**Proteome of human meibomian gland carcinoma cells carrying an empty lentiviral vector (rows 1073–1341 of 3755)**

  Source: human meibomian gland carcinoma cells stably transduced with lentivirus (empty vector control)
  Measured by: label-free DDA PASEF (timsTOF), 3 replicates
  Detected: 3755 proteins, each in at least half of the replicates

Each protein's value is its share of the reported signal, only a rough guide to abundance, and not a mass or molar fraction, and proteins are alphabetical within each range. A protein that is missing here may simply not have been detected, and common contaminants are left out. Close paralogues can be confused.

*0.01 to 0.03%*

| gene | description |
| --- | --- |
| ABCC1 | Multidrug resistance-associated protein 1 |
| ACBD3 | Golgi resident protein GCP60 |
| ACIN1 | Apoptotic chromatin condensation inducer in the nucleus |
| ACO1 | Cytoplasmic aconitate hydratase |
| AFG3L2 | Mitochondrial inner membrane m-AAA protease component AFG3L2 |
| AIDA | Axin interactor, dorsalization-associated protein |
| AIP | AH receptor-interacting protein |
| AK3 | GTP:AMP phosphotransferase AK3, mitochondrial |
| AP1G1 | AP-1 complex subunit gamma-1 |
| AP1M1 | AP-1 complex subunit mu-1 |
| ATP1B3 | Sodium/potassium-transporting ATPase subunit beta-3 |
| ATP5PF | ATP synthase peripheral stalk subunit F6, mitochondrial |
| ATP6V1E1 | V-type proton ATPase subunit E 1 |
| BOLA2 | BolA-like protein 2 |
| CCDC47 | PAT complex subunit CCDC47 |
| CD151 | CD151 antigen |
| CHD4 | Chromodomain-helicase-DNA-binding protein 4 |
| CLEC3B | Tetranectin |
| CLINT1 | Clathrin interactor 1 |
| CNP | 2',3'-cyclic-nucleotide 3'-phosphodiesterase |
| COL5A1 | Collagen alpha-1(V) chain |
| COPS5 | COP9 signalosome complex subunit 5 |
| COX6A1 | Cytochrome c oxidase subunit 6A1, mitochondrial |
| CPT1A | Carnitine O-palmitoyltransferase 1, liver isoform |
| CRTAP | Cartilage-associated protein |
| CUL2 | Cullin-2 |
| CUL4A | Cullin-4A |
| CUL4B | Cullin-4B |
| DDX19A | ATP-dependent RNA helicase DDX19A |
| DHX29 | ATP-dependent RNA helicase DHX29 |
| DNAJC7 | DnaJ homolog subfamily C member 7 |
| DTX3L | E3 ubiquitin-protein ligase DTX3L |
| EDC4 | Enhancer of mRNA-decapping protein 4 |
| EIF1AX | Eukaryotic translation initiation factor 1A, X-chromosomal |
| EIF3H | Eukaryotic translation initiation factor 3 subunit H |
| EIF4G2 | Eukaryotic translation initiation factor 4 gamma 2 |
| ELOB | Elongin-B |
| EMC1 | ER membrane protein complex subunit 1 |
| ERBIN | Erbin |
| FAF2 | FAS-associated factor 2 |
| FAM3C | Protein FAM3C |
| FBLN1 | Fibulin-1 |
| FBN1 | Fibrillin-1 |
| FKBP2 | Peptidyl-prolyl cis-trans isomerase FKBP2 |
| FKBP8 | Peptidyl-prolyl cis-trans isomerase FKBP8 |
| FLOT1 | Flotillin-1 |
| FXR1 | RNA-binding protein FXR1 |
| GAA | Lysosomal alpha-glucosidase |
| GET3 | ATPase GET3 |
| GFM1 | Elongation factor G, mitochondrial |
| GMPR2 | GMP reductase 2 |
| GNA11 | Guanine nucleotide-binding protein subunit alpha-11 |
| GOLIM4 | Golgi integral membrane protein 4 |
| GPX8 | Probable glutathione peroxidase 8 |
| HEBP1 | Heme-binding protein 1 |
| HERC6 | Probable E3 ubiquitin-protein ligase HERC6 |
| HGS | Hepatocyte growth factor-regulated tyrosine kinase substrate |
| HSPB7 | Heat shock protein beta-7 |
| HYPK | Huntingtin-interacting protein K |
| IARS2 | Isoleucine--tRNA ligase, mitochondrial |
| IGF2BP2 | Insulin-like growth factor 2 mRNA-binding protein 2 |
| LAMP1 | Lysosome-associated membrane glycoprotein 1 |
| LAMTOR5 | Ragulator complex protein LAMTOR5 |
| LARP1 | La-related protein 1 |
| LETM1 | Mitochondrial proton/calcium exchanger protein |
| LONP1 | Lon protease homolog, mitochondrial |
| LUC7L2 | Putative RNA-binding protein Luc7-like 2 |
| MAP2K2 | Dual specificity mitogen-activated protein kinase kinase 2 |
| MAPK3 | Mitogen-activated protein kinase 3 |
| MCM4 | DNA replication licensing factor MCM4 |
| MCM6 | DNA replication licensing factor MCM6 |
| MT-CO2 | Cytochrome c oxidase subunit 2 |
| MYBBP1A | Myb-binding protein 1A |
| MYO6 | Unconventional myosin-VI |
| NAE1 | NEDD8-activating enzyme E1 regulatory subunit |
| NCEH1 | Neutral cholesterol ester hydrolase 1 |
| NEFL | Neurofilament light polypeptide |
| NIBAN1 | Protein Niban 1 |
| NIT2 | Omega-amidase NIT2 |
| NNT | NAD(P) transhydrogenase, mitochondrial |
| NPLOC4 | Nuclear protein localization protein 4 homolog |
| NPTN | Neuroplastin |
| NRDC | Nardilysin |
| NSUN2 | RNA cytosine C(5)-methyltransferase NSUN2 |
| NUDT21 | Cleavage and polyadenylation specificity factor subunit 5 |
| OAS2 | 2'-5'-oligoadenylate synthase 2 |
| OPTN | Optineurin |
| OSBPL3 | Oxysterol-binding protein-related protein 3 |
| OXCT1 | Succinyl-CoA:3-ketoacid coenzyme A transferase 1, mitochondrial |
| PANK4 | 4'-phosphopantetheine phosphatase |
| PAPSS1 | Bifunctional 3'-phosphoadenosine 5'-phosphosulfate synthase 1 |
| PARP1 | Poly [ADP-ribose] polymerase 1 |
| PDGFRB | Platelet-derived growth factor receptor beta |
| PDLIM2 | PDZ and LIM domain protein 2 |
| PFDN2 | Prefoldin subunit 2 |
| PHPT1 | 14 kDa phosphohistidine phosphatase |
| PPP1R7 | Protein phosphatase 1 regulatory subunit 7 |
| PPP2R2A | Serine/threonine-protein phosphatase 2A 55 kDa regulatory subunit B alpha isoform |
| PPP3R1 | Calcineurin subunit B type 1 |
| PRDX2 | Peroxiredoxin-2 |
| PRKACA | cAMP-dependent protein kinase catalytic subunit alpha |
| PRRC1 | Protein PRRC1 |
| PRRC2C | Protein PRRC2C |
| PSMC6 | 26S proteasome regulatory subunit 10B |
| PSMD9 | 26S proteasome non-ATPase regulatory subunit 9 |
| PUM1 | Pumilio homolog 1 |
| PYCR1 | Pyrroline-5-carboxylate reductase 1, mitochondrial |
| PYGL | Glycogen phosphorylase, liver form |
| RALB | Ras-related protein Ral-B |
| RANBP2 | E3 SUMO-protein ligase RanBP2 |
| RBM25 | RNA-binding protein 25 |
| RER1 | Protein RER1 |
| RHOG | Rho-related GTP-binding protein RhoG |
| RIGI | Antiviral innate immune response receptor RIG-I |
| ROCK1 | Rho-associated protein kinase 1 |
| RPS25 | Small ribosomal subunit protein eS25 |
| RSL1D1 | Ribosomal L1 domain-containing protein 1 |
| SAE1 | SUMO-activating enzyme subunit 1 |
| SCARB2 | Lysosome membrane protein 2 |
| SEC23IP | SEC23-interacting protein |
| SEC24C | Protein transport protein Sec24C |
| SEC63 | Translocation protein SEC63 homolog |
| SH3PXD2B | SH3 and PX domain-containing protein 2B |
| SKIC8 | Superkiller complex protein 8 |
| SLC25A1 | Tricarboxylate transport protein, mitochondrial |
| SLFN5 | Schlafen family member 5 |
| SMAP | Small acidic protein |
| SMC1A | Structural maintenance of chromosomes protein 1A |
| SNRPB | Small nuclear ribonucleoprotein-associated proteins B and B' |
| SNRPD1 | Small nuclear ribonucleoprotein Sm D1 |
| SNRPD2 | Small nuclear ribonucleoprotein Sm D2 |
| SNTB2 | Beta-2-syntrophin |
| SNX1 | Sorting nexin-1 |
| SNX6 | Sorting nexin-6 |
| SOD2 | Superoxide dismutase [Mn], mitochondrial |
| SPART | Spartin |
| SRM | Spermidine synthase |
| SRP68 | Signal recognition particle subunit SRP68 |
| SRRT | Serrate RNA effector molecule homolog |
| SRSF7 | Serine/arginine-rich splicing factor 7 |
| STAU1 | Double-stranded RNA-binding protein Staufen homolog 1 |
| STT3B | Dolichyl-diphosphooligosaccharide--protein glycosyltransferase subunit STT3B |
| STX4 | Syntaxin-4 |
| SUPT16H | FACT complex subunit SPT16 |
| SUPT5H | Transcription elongation factor SPT5 |
| SYAP1 | Synapse-associated protein 1 |
| SYNPO2 | Synaptopodin-2 |
| TBCB | Tubulin-folding cofactor B |
| TECR | Very-long-chain enoyl-CoA reductase |
| TGFB1I1 | Transforming growth factor beta-1-induced transcript 1 protein |
| TGFBI | Transforming growth factor-beta-induced protein ig-h3 |
| TM9SF3 | Transmembrane 9 superfamily member 3 |
| TOMM40 | Mitochondrial import receptor subunit TOM40 homolog |
| TOP2A | DNA topoisomerase 2-alpha |
| TOR1AIP1 | Torsin-1A-interacting protein 1 |
| TP53I3 | Quinone oxidoreductase PIG3 |
| TRIO | Triple functional domain protein |
| TRIP6 | Thyroid receptor-interacting protein 6 |
| TSPO | Translocator protein |
| TTC1 | Tetratricopeptide repeat protein 1 |
| TXNDC12 | Thioredoxin domain-containing protein 12 |
| UACA | Uveal autoantigen with coiled-coil domains and ankyrin repeats |
| UBE2V1 | Ubiquitin-conjugating enzyme E2 variant 1 |
| UCHL3 | Ubiquitin carboxyl-terminal hydrolase isozyme L3 |
| UFD1 | Ubiquitin recognition factor in ER-associated degradation protein 1 |
| UNC45A | Protein unc-45 homolog A |
| VAMP3 | Vesicle-associated membrane protein 3 |
| VAPB | Vesicle-associated membrane protein-associated protein B/C |
| VASP | Vasodilator-stimulated phosphoprotein |
| VPS16 | Vacuolar protein sorting-associated protein 16 homolog |
| VPS4A | Vacuolar protein sorting-associated protein 4A |
| WDFY1 | WD repeat and FYVE domain-containing protein 1 |
| ZMPSTE24 | CAAX prenyl protease 1 homolog |

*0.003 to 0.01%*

| gene name | protein name |
| --- | --- |
| ABCD3 | ATP-binding cassette sub-family D member 3 |
| ADISSP | Adipose-secreted signaling protein |
| AGPS | Alkyldihydroxyacetonephosphate synthase, peroxisomal |
| AKR1C2 | Aldo-keto reductase family 1 member C2 |
| AKT1 | RAC-alpha serine/threonine-protein kinase |
| ALDH3A2 | Aldehyde dehydrogenase family 3 member A2 |
| APEH | Acylamino-acid-releasing enzyme |
| APMAP | Adipocyte plasma membrane-associated protein |
| ARFIP1 | Arfaptin-1 |
| ARHGAP35 | Rho GTPase-activating protein 35 |
| ATP5F1D | ATP synthase F(1) complex subunit delta, mitochondrial |
| BPNT1 | 3'(2'),5'-bisphosphate nucleotidase 1 |
| BRK1 | Protein BRICK1 |
| BUB3 | Mitotic checkpoint protein BUB3 |
| C4A | Complement C4-A |
| CAB39 | Calcium-binding protein 39 |
| CARHSP1 | Calcium-regulated heat-stable protein 1 |
| CAT | Catalase |
| CD81 | CD81 antigen |
| CDV3 | Protein CDV3 homolog |
| CLDN11 | Claudin-11 |
| COPS8 | COP9 signalosome complex subunit 8 |
| DCTD | Deoxycytidylate deaminase |
| DCTN4 | Dynactin subunit 4 |
| DGKA | Diacylglycerol kinase alpha |
| DNAJC10 | DnaJ homolog subfamily C member 10 |
| DRG1 | Developmentally-regulated GTP-binding protein 1 |
| ENAH | Protein enabled homolog |
| EPG5 | Ectopic P granules protein 5 homolog |
| EPS8 | Epidermal growth factor receptor kinase substrate 8 |
| FHL1 | Four and a half LIM domains protein 1 |
| FKBP15 | FK506-binding protein 15 |
| FNDC3B | Fibronectin type III domain-containing protein 3B |
| GLRX | Glutaredoxin-1 |
| GMPPB | Mannose-1-phosphate guanylyltransferase catalytic subunit beta |
| GOLGA2 | Golgin subfamily A member 2 |
| HIBADH | 3-hydroxyisobutyrate dehydrogenase, mitochondrial |
| HK2 | Hexokinase-2 |
| HMGB2 | High mobility group protein B2 |
| HNRNPAB | Heterogeneous nuclear ribonucleoprotein A/B |
| HP1BP3 | Heterochromatin protein 1-binding protein 3 |
| ILVBL | 2-hydroxyacyl-CoA lyase 2 |
| LAMB2 | Laminin subunit beta-2 |
| LNPK | Endoplasmic reticulum junction formation protein lunapark |
| MAP4K4 | Mitogen-activated protein kinase kinase kinase kinase 4 |
| MGST3 | Glutathione S-transferase 3, mitochondrial |
| MIA3 | Transport and Golgi organization protein 1 homolog |
| MYG1 | MYG1 exonuclease |
| MYL9 | Myosin regulatory light polypeptide 9 |
| MYLK | Myosin light chain kinase, smooth muscle |
| NDUFS2 | NADH dehydrogenase [ubiquinone] iron-sulfur protein 2, mitochondrial |
| NEK9 | Serine/threonine-protein kinase Nek9 |
| NUP98 | Nuclear pore complex protein Nup98-Nup96 |
| PDIA5 | Protein disulfide-isomerase A5 |
| PDXK | Pyridoxal kinase |
| PEA15 | Astrocytic phosphoprotein PEA-15 |
| PFDN5 | Prefoldin subunit 5 |
| PFDN6 | Prefoldin subunit 6 |
| PGRMC1 | Membrane-associated progesterone receptor component 1 |
| PIN1 | Peptidyl-prolyl cis-trans isomerase NIMA-interacting 1 |
| PPP1R18 | Phostensin |
| PPP3CA | Protein phosphatase 3 catalytic subunit alpha |
| PRKCA | Protein kinase C alpha type |
| PSMA7 | Proteasome subunit alpha type-7 |
| PSPC1 | Paraspeckle component 1 |
| PTPA | Serine/threonine-protein phosphatase 2A activator |
| PTPN1 | Tyrosine-protein phosphatase non-receptor type 1 |
| RAB1B | Ras-related protein Rab-1B |
| RAB23 | Ras-related protein Rab-23 |
| RALA | Ras-related protein Ral-A |
| RBBP4 | Histone-binding protein RBBP4 |
| RBM8A | RNA-binding protein 8A |
| RCC1 | Regulator of chromosome condensation |
| RND3 | Rho-related GTP-binding protein RhoE |
| RRAS | Ras-related protein R-Ras |
| S100A6 | Protein S100-A6 |
| SAMM50 | Sorting and assembly machinery component 50 homolog |
| SCFD2 | Sec1 family domain-containing protein 2 |
| SCYL1 | N-terminal kinase-like protein |
| SQSTM1 | Sequestosome-1 |
| STAM | Signal transducing adapter molecule 1 |
| STIM1 | Stromal interaction molecule 1 |
| STX12 | Syntaxin-12 |
| STX5 | Syntaxin-5 |
| STXBP3 | Syntaxin-binding protein 3 |
| SUCLA2 | Succinate--CoA ligase [ADP-forming] subunit beta, mitochondrial |
| TBCD | Tubulin-specific chaperone D |
| TCIRG1 | V-type proton ATPase 116 kDa subunit a 3 |
| U2AF1 | Splicing factor U2AF 35 kDa subunit |
| UBA3 | NEDD8-activating enzyme E1 catalytic subunit |
| UBE2I | SUMO-conjugating enzyme UBC9 |
| UFL1 | E3 UFM1-protein ligase 1 |
| UQCRFS1 | Cytochrome b-c1 complex subunit Rieske, mitochondrial |
| USP7 | Ubiquitin carboxyl-terminal hydrolase 7 |
| WDR44 | WD repeat-containing protein 44 |
| ZW10 | Centromere/kinetochore protein zw10 homolog |